30S ribosomal protein S4, chloroplastic (LOC100282862), Zea mays [B6T7B2]

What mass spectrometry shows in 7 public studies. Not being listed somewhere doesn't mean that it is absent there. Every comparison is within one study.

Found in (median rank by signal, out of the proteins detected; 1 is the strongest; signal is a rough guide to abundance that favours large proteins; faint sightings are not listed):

root (Zea mays with Herbaspirillum seropedicae); #450 of 1000 (1 study)
leaf; #540 of 1500 (3 studies, 280 to 670)
root; #530 of 1200 (3 studies, 280 to 550)
leaf (Zea mays with Bipolaris maydis); #450 of 680 (1 study)

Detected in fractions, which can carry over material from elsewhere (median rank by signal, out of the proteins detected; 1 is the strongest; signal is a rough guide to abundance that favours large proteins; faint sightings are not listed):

leaf, depleted of abundant proteins; #300 of 2100 (1 study)

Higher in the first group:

PEG osmotic stress vs control in sensitive line [leaves of popcorn maize seedlings of the osmotic-sensitive inbred line 1877-3]: 1.5-fold (n=3)

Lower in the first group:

water stress vs well-watered [leaves of drought-sensitive popcorn inbred line L61 (Zea mays var. everta)]: 4.7-fold (n=3)